## Caenorhabditis elegans CELE_F10G7.10 Uncharacterized protein

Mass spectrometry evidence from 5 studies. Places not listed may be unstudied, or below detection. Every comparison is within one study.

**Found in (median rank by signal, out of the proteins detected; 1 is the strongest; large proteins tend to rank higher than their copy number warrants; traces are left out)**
- young adult; #3000 of 5400 (1 study)
- whole animal; #3000 of 5200 (2 studies)

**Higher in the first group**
- tif-1A RNAi vs control RNAi at adult day 12, in whole adult Caenorhabditis elegans worms fed E. coli HT115: 1.6-fold (n=5)

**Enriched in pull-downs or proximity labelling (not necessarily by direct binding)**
- UFD-3 TurboID pull-down vs no TurboID control, in streptavidin pull-downs from Caenorhabditis elegans worms: 11-fold (n=3)
- TurboID::NPP-14 pull-down vs TurboID::PIE-1 3'UTR control, in TurboID proximity-labelling pull-downs from adult Caenorhabditis elegans: 2.2-fold (n=3)